## Mus musculus Atypical chemokine receptor 3 (Ackr3)

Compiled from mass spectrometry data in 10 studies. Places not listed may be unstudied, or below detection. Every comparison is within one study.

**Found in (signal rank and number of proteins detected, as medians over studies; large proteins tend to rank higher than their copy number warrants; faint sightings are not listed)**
  C2C12 cells  no. 4000 of 7200 (1 study)

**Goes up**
  Compound 27 Elovl1 inhibitor (7 days) vs vehicle, in membrane fraction of bone marrow cells from INR leukemic mice co-cultured with bone marrow endothelial cells: 2.2x (n=3)
  50 nM rapamycin (40 h) vs DMSO in control cells, in mouse EPP2 pancreatic cancer cells with doxycycline-induced Cas9: 2.8x (n=5)
  bleomycin (21 days) vs PBS, in wild type, in lung of adult C57BL/6J mice: 1.7x (n=3)
  4 weeks vs 1 week of age, in spleen of C57BL/6J mice: 2.5x (n=10)

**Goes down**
  4 weeks vs 1 week of age, in kidney of C57BL/6J mice: 2.1x (n=10)
  high-fat diet with ethanol in drinking water vs untreated, in peptidisc membrane protein library from liver of mice: 1.8x (n=3)
  Adh5 knockout vs wild type, both bleomycin-treated, in lung of adult C57BL/6J mice: 1.3x (n=3)

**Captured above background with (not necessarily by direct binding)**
  LysoTag lysosome IP vs mock IP, in anti-HA pull-downs from homozygous VPS35 D620N knock-in mouse embryonic fibroblasts: quantified only in DMSO lysosome IP (n=6)

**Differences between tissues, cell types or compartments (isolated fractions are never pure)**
  MoVes vs small EVs, in extracellular vesicles from mouse 4T1 breast cancer cells: 2.8x lower (n=3)
  lung vs liver, in Mus musculus membranes: 100x lower (n=3)

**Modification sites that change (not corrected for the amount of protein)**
  S350 phosphorylation (P56485): full-length Fgfr2 overexpression vs GFP, in mouse NMuMG mammary epithelial cells stably expressing the indicated construct: 2.3x higher (n=4)
  S350 phosphorylation (P56485): Fgfr2 lacking exon 18 overexpression vs GFP, in mouse NMuMG mammary epithelial cells stably expressing the indicated construct: 3.5x higher (n=4)
  Y324 phosphorylation (P56485): JAK2 V617F vs wild-type JAK2, both untreated, in mouse Ba/F3 pro-B cells expressing JAK2: 48x higher (n=4)